# Homo sapiens Epiplakin (EPPK1) [P58107] (entries 1 to 249 of 749)

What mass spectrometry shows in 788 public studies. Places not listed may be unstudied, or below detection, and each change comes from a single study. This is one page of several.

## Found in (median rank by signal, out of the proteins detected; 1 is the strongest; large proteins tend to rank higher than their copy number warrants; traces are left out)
  MCF7 and T47D cells  #12 of 7400 (1 study)
  urothelial cells  #15 of 7500 (1 study)
  urothelial cells (Homo sapiens with BK polyomavirus)  #17 of 7500 (1 study)
  naive pluripotent stem cells  #21 of 4300 (1 study)
  urothelial tumor cells  #20 of 3700 (1 study)
  trophoblast stem cells  #26 of 4400 (1 study)
  CaOV3 cells  #29 of 5000 (1 study)
  urothelial tumoroids  #26 of 3800 (1 study)
  NCI-H1568 cells  #36 of 7200 (1 study)
  JHOC-5 cells  #31 of 5100 (1 study)
  KURAMOCHI cells  #32 of 5100 (1 study)
  intestinal epithelial cell monolayers  #36 of 5500 (1 study)
  IGROV1 cells  #37 of 5200 (1 study)
  organotypic epidermis  #46 of 6700 (1 study)
  bronchial epithelial cells (Homo sapiens with Severe acute respiratory syndrome-related coronavirus)  #43 of 5400 (1 study)
  RERF-LC-KJ cells  #35 of 3300 (1 study)
  bronchial epithelial cells (Homo sapiens with Severe acute respiratory syndrome coronavirus 2)  #47 of 5400 (1 study)
  SK-BR-3 cells  #52 of 5600 (3 studies, 8 to 190)
  GP2d cells  #55 of 6200 (1 study)
  luminal progenitor cells  #56 of 5800 (1 study)
  enteroids  #59 of 6300 (1 study)
  ES-2 cells  #55 of 4800 (1 study)
  trophectoderm-like cells  #93 of 8600 (1 study)
  amnion  #47 of 2100 (1 study)
  LS180 cells  #120 of 11000 (1 study)
  cervical squamous cell carcinoma cells  #89 of 6300 (1 study)
  NIH:OVCAR-3 cells  #85 of 4900 (1 study)
  HaCaT cells (Homo sapiens with Human alphaherpesvirus 1)  #96 of 5800 (1 study)
  SU.86.86 cells  #110 of 7900 (1 study)
  OVSAHO cells  #94 of 5000 (1 study)
  epidermis  #52 of 1400 (6 studies, 10 to 450)
  gastric cancer cell lines  #120 of 7500 (1 study)
  KYSE-270 cells  #130 of 8300 (1 study)
  NUGC cells  #66 of 2200 (1 study)
  stratum corneum  #85 of 3500 (1 study)
  LM3 cells  #100 of 5300 (1 study)
  JSQ-3 cells  #88 of 3300 (1 study)
  N/TERT-1 keratinocytes  #140 of 6900 (1 study)
  small airway  #92 of 2600 (1 study)
  bronchial epithelial cells  #110 of 3700 (3 studies, 37 to 130)
  MCF7-TR cells  #65 of 1300 (1 study)
  honeycomb cyst airway  #110 of 3500 (1 study)
  Hs 578T cells  #140 of 5500 (1 study)
  colon organoids  #110 of 3300 (3 studies, 66 to 680)
  nasal epithelium ALI culture  #130 of 4300 (1 study)
  MDA-MB-468 cells  #150 of 5600 (5 studies, 79 to 770)
  placenta barrier model  #180 of 7000 (1 study)
  nasal epithelium ALI culture (Homo sapiens with Severe acute respiratory syndrome coronavirus 2)  #150 of 4300 (1 study)
  MCF7 cells  #150 of 4200 (35 studies, middle half 67 to 320)
  epithelium overlying fibroblastic foci  #120 of 2500 (1 study)
  SCC61 cells  #140 of 3300 (1 study)
  NUGC-4 cells  #120 of 2300 (1 study)
  low-grade serous ovarian cancer cells  #150 of 3400 (1 study)
  patient-derived tumoroids  #200 of 6600 (1 study)
  NCM460 cells  #95 of 1300 (1 study)
  BxPC-3 cells  #150 of 3300 (3 studies, 150 to 210)
  epidermis of skin equivalent  #170 of 3700 (1 study)
  intestinal organoid monolayers (Homo sapiens with microbial community)  #240 of 6300 (1 study)
  colon mucosa  #170 of 3300 (3 studies, 150 to 340)
  AGS cells  #220 of 5300 (3 studies, 180 to 240)
  VM-Cub-1 cells  #150 of 2400 (1 study)
  prostate tumor xenograft  #120 of 1500 (1 study)
  ileal surface epithelium  #100 of 1100 (1 study)
  Expi293F cells  #200 of 3400 (1 study)
  skin  #150 of 1900 (14 studies, middle half 65 to 320)
  LS1034 cells  #320 of 7900 (1 study)
  renal proximal tubular epithelial cells  #320 of 7500 (1 study)
  SW1990 cells  #310 of 7000 (1 study)
  LNCaP AI cells  #310 of 6700 (1 study)
  small intestine epithelium  #120 of 890 (1 study)
  HGEK-16 gingival keratinocytes (Homo sapiens with Aggregatibacter actinomycetemcomitans)  #220 of 3300 (1 study)
  tumor  #310 of 6200 (1 study)
  SCaBER cells  #290 of 5400 (1 study)
  keratinocytes  #260 of 4200 (4 studies, 90 to 1900)
  esophageal epithelium  #200 of 2500 (1 study)
  breast tumor  #250 of 3700 (8 studies, middle half 160 to 740)
  myotubes  #290 of 4800 (1 study)
  Calu-3 cells  #360 of 7400 (2 studies, 42 to 680)
  HepAD38 cells  #280 of 4400 (1 study)
  renal proximal tubular epithelial cells (Homo sapiens with BK polyomavirus)  #380 of 7500 (1 study)
  pancreatic tumor epithelium  #250 of 3200 (1 study)
  Calu-3 cells (Homo sapiens with Severe acute respiratory syndrome coronavirus 2)  #380 of 7400 (4 studies, 73 to 680)
  thyroid  #200 of 1900 (1 study)
  head and neck squamous cell carcinoma tumor  #440 of 9200 (1 study)
  colon goblet cells  #390 of 6800 (1 study)
  air-liquid interface bronchial epithelial cultures (Homo sapiens with Rhinovirus C)  #210 of 1900 (1 study)
  HaCaT cells  #270 of 3200 (8 studies, middle half 190 to 450)
  HGEK-16 gingival keratinocytes (Homo sapiens with Aggregatibacter aphrophilus)  #270 of 3300 (1 study)
  pancreatic duct-like organoids  #350 of 5200 (2 studies, 320 to 380)
  limbal epithelial stem cells  #320 of 4100 (1 study)
  HGEK-16 gingival keratinocytes  #280 of 3100 (1 study)
  pancreatic ductal adenocarcinoma xenograft (Homo sapiens with Mus musculus)  #260 of 2800 (1 study)
  SCC13 cells  #330 of 4400 (1 study)
  NCI-H292 cells  #230 of 2000 (1 study)
  ileum  #300 of 3500 (1 study)
  gingiva  #200 of 1400 (1 study)
  Caco-2 cells (Homo sapiens with Severe acute respiratory syndrome coronavirus 2)  #370 of 5100 (4 studies, 77 to 590)
  epidermal keratinocytes  #290 of 2900 (3 studies, 62 to 720)
  LS174T cells  #360 of 4700 (2 studies, 92 to 630)
  HGEK-16 gingival keratinocytes (Homo sapiens with Aggregatibacter aphrophilus with Aggregatibacter actinomycetemcomitans)  #320 of 3300 (1 study)
  jejunal enteroids  #460 of 6700 (1 study)
  MDA-MB-231-LM2 cells  #420 of 5600 (1 study)
  melanoma  #450 of 6100 (2 studies, 280 to 610)
  low-grade serous ovarian carcinoma cell lines  #430 of 5500 (1 study)
  Huh7 cells (Homo sapiens with MERS coronavirus)  #490 of 6900 (1 study)
  QBI-293 cells  #520 of 7000 (1 study)
  breast  #390 of 3900 (4 studies, 200 to 1500)
  temporal cortex  #450 of 5300 (1 study)
  cultured breast cell line  #520 of 6900 (1 study)
  HFFF2 cells  #520 of 6700 (1 study)
  kidney cortex  #500 of 6200 (1 study)
  metastatic pancreatic ductal adenocarcinoma tumor  #550 of 7000 (1 study)
  craniopharyngioma  #400 of 3600 (1 study)
  liver spheroids  #520 of 5900 (1 study)
  colorectal cancer organoids  #470 of 4600 (4 studies, 220 to 610)
  A431/CCKBR cells  #430 of 3500 (1 study)
  ovarian carcinoma  #480 of 4400 (1 study)
  LNCaP cells  #560 of 6000 (7 studies, 27 to 2000)
  gastric tumor tissue  #280 of 1500 (1 study)
  skin organoid epidermis  #610 of 7100 (1 study)
  medulla oblongata  #400 of 2900 (1 study)
  BT-20 cells  #570 of 6000 (2 studies, 40 to 1100)
  SCC-25 cells  #420 of 3300 (1 study)
  COR-L24 cells  #690 of 8500 (1 study)
  HEK293 cells  #580 of 5900 (47 studies, middle half 380 to 1100)
  embryoid bodies  #650 of 7200 (1 study)
  lung airway cells  #300 of 1500 (1 study)
  skin epidermis  #120 of 240 (1 study)
  kidney tubulointerstitium  #640 of 6800 (1 study)
  umbilical artery  #180 of 500 (1 study)
  intestine  #400 of 2600 (1 study)
  podocytes  #410 of 2700 (2 studies, 230 to 600)
  SW48 cells  #470 of 3400 (1 study)
  alveolar type 2 epithelial cells  #410 of 2600 (1 study)
  colon  #530 of 4300 (9 studies, middle half 440 to 560)
  SNU-C5 cells (Homo sapiens with Escherichia coli)  #810 of 9100 (1 study)
  inner limiting membrane  #220 of 670 (1 study)
  ovarian tumor  #730 of 7300 (3 studies, 520 to 2300)
  Panc 10.05 cells  #630 of 5500 (1 study)
  MCF10A cells  #580 of 4500 (10 studies, middle half 240 to 1100)
  Huh7 cells (Homo sapiens with Severe acute respiratory syndrome coronavirus 2)  #660 of 5900 (2 studies, 340 to 990)
  Huh7 cells  #740 of 7300 (10 studies, middle half 360 to 1200)
  colorectal tumor  #550 of 4000 (5 studies, 180 to 1600)
  alveoli  #320 of 1400 (1 study)
  induced hepatocytes  #660 of 5900 (1 study)
  ChiPS4 cells  #540 of 3900 (1 study)
  H292 cells  #360 of 1700 (1 study)
  retinal pigment epithelium  #740 of 7100 (1 study)
  naive T cells  #660 of 5400 (1 study)
  colorectal adenoma  #650 of 5200 (2 studies, 56 to 1200)
  HFFF2 cells (Homo sapiens with Human betaherpesvirus 5)  #760 of 6800 (1 study)
  sputum  #390 of 1800 (1 study)
  H4 neuroglioma cells  #540 of 3500 (1 study)
  T47D cells  #610 of 4300 (8 studies, middle half 240 to 1100)
  esophagus  #550 of 3400 (5 studies, 110 to 960)
  lentoid bodies  #870 of 8700 (1 study)
  ACH-3P cells  #480 of 2600 (1 study)
  T-REx-293 cells  #800 of 7100 (2 studies, 290 to 1300)
  SNU-C5 cells  #870 of 8000 (1 study)
  urinary bladder  #660 of 4600 (1 study)
  skin dermal-epidermal junction  #300 of 920 (1 study)
  temporal lobe  #620 of 3800 (1 study)
  BT-474 cells  #780 of 5800 (4 studies, 140 to 2600)
  Ishikawa cells  #760 of 5400 (2 studies, 580 to 930)
  embryonic stem cells  #880 of 7200 (5 studies, 710 to 3400)
  HFFF-TERT fibroblasts (Homo sapiens with Human betaherpesvirus 5)  #880 of 7000 (2 studies, 590 to 1200)
  NCI-H660 cells  #1100 of 9500 (1 study)
  pancreatic tumor  #790 of 5100 (4 studies, 440 to 840)
  HPAF-II cells  #660 of 3400 (2 studies, 640 to 680)
  Huh7 cells (Homo sapiens with SARS coronavirus)  #910 of 6500 (1 study)
  oral squamous cell carcinoma tissue  #470 of 1700 (1 study)
  HFFF-TERT fibroblasts (Homo sapiens with human cytomegalovirus)  #870 of 5800 (1 study)
  HEK293 Flp-In cells  #1100 of 8400 (1 study)
  parietal cortex  #700 of 3700 (1 study)
  3D intestinal model (Homo sapiens with Entamoeba histolytica)  #410 of 1200 (1 study)
  HepG2 cells  #910 of 6000 (20 studies, middle half 630 to 1400)
  transplanted colon organoids  #800 of 4700 (1 study)
  cancer cell lines  #950 of 6600 (1 study)
  RT-112 cells  #600 of 2600 (2 studies, 35 to 1200)
  lung tumor  #820 of 4700 (5 studies, 240 to 2100)
  oral squamous cell carcinoma  #800 of 4600 (1 study)
  HT-29 cells  #1000 of 7100 (6 studies, 23 to 1700)
  lung  #690 of 3200 (8 studies, middle half 320 to 1000)
  breast cell lines  #590 of 2300 (1 study)
  Hep3B2.1-7 cells  #1000 of 6600 (1 study)
  proximal colon  #480 of 1600 (1 study)
  OE33 cells  #830 of 4600 (2 studies, 600 to 1100)
  N/TERT keratinocytes  #850 of 4700 (1 study)
  distal colon  #500 of 1600 (1 study)
  occipital cortex  #780 of 3800 (1 study)
  mammary epithelial and breast cancer cell lines  #830 of 4300 (1 study)
  nasal mucosa  #800 of 4000 (1 study)
  dermis  #540 of 1800 (2 studies, 340 to 730)
  iPSC-derived cardiac cells  #1100 of 6800 (1 study)
  choroid plexus organoids  #1100 of 6300 (1 study)
  jejunal enterocytes  #1000 of 6200 (1 study)
  ascending colon  #640 of 2300 (1 study)
  conventional CD4+ T cells  #730 of 3000 (1 study)
  jejunal mucosa  #1100 of 6400 (1 study)
  SiHa cells (Homo sapiens with Human papillomavirus type 16)  #860 of 3900 (1 study)
  22Rv1 cells  #970 of 5100 (9 studies, middle half 470 to 2300)
  liver metastasis  #1100 of 7000 (1 study)
  Flp-In T-REx 293 cells  #1200 of 8300 (1 study)
  2102Ep cells  #780 of 3200 (1 study)
  epiretinal membrane  #470 of 1200 (1 study)
  BT-549 cells  #1200 of 7000 (3 studies, 300 to 4500)
  EGI-1 cells  #1100 of 5800 (1 study)
  placental villi  #790 of 3200 (1 study)
  placental villi (Homo sapiens with Zika virus)  #790 of 3200 (1 study)
  Caco-2 cells  #980 of 4900 (6 studies, 290 to 2000)
  mammary gland  #430 of 950 (1 study)
  prostate tumor orthograft (Homo sapiens with Mus musculus)  #760 of 3000 (1 study)
  293T cells (Homo sapiens with Severe acute respiratory syndrome coronavirus 2)  #1200 of 7600 (1 study)
  ARPE-19 cells  #1200 of 6600 (2 studies, 660 to 1700)
  embryo  #500 of 1200 (1 study)
  iPS cells  #900 of 3800 (4 studies, 750 to 2800)
  VL-17A cells  #1100 of 6100 (1 study)
  saliva (microbial community with Homo sapiens)  #490 of 1100 (1 study)
  293T cells  #1300 of 7600 (1 study)
  kidney tubules  #1000 of 5000 (1 study)
  stem cell-derived cerebral organoids  #1100 of 5600 (1 study)
  memory T cells  #1100 of 5500 (1 study)
  menstrual blood-derived mesenchymal stem cells  #540 of 1300 (1 study)
  bronchoalveolar lavage fluid  #1000 of 4600 (1 study)
  lymph node  #680 of 2000 (1 study)
  gastric tumor stroma  #610 of 1500 (1 study)
  kidney tubular epithelial cells  #1500 of 9200 (1 study)
  induced pluripotent stem cells  #1300 of 7200 (19 studies, middle half 830 to 1700)
  iPSC-derived cardioids  #1100 of 4600 (1 study)
  seminal vesicle  #680 of 1800 (1 study)
  H9 embryonic stem cells  #1100 of 4600 (1 study)
  HAP1 cells  #1400 of 7100 (10 studies, middle half 1100 to 1900)
  pancreatic stroma  #730 of 2000 (1 study)
  tear fluid and conjunctival cells  #540 of 1100 (1 study)
  HPAC cells  #810 of 2400 (3 studies, 280 to 1200)
  hESC-derived organoids  #1400 of 7200 (1 study)
  Flp-In 293 cells  #1500 of 7700 (1 study)
  A431 cells  #1500 of 7900 (3 studies, 380 to 1700)
  endometrium  #1100 of 4000 (1 study)
  3D intestinal model  #560 of 1100 (1 study)
  appendix  #770 of 2000 (1 study)
  HCT116 cells  #1300 of 5700 (27 studies, middle half 590 to 1800)
  terminal ileum  #680 of 1500 (1 study)
  anterior lens capsule  #1300 of 5500 (1 study)
  PeTa cells  #1100 of 3700 (1 study)
  exocrine pancreas parenchyma  #880 of 2500 (1 study)
  HPDE cells  #890 of 2500 (1 study)
  pluripotent stem cells  #1300 of 5600 (1 study)
  CD4+CCR6+ T cells  #1300 of 5000 (1 study)